== TFF2 (Trefoil factor 2) in Canis lupus ==

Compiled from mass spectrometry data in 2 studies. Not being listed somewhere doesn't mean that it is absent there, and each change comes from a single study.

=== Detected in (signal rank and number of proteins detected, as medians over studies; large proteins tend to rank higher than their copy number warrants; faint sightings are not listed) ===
  palaeofaeces  #6 of 33 (1 study)

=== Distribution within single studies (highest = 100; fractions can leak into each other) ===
  stomach mucus 100, cecum mucus 1

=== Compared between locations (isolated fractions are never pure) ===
  duodenum vs stomach — gastrointestinal mucus from dogs — quantified only in Stomach (n=2)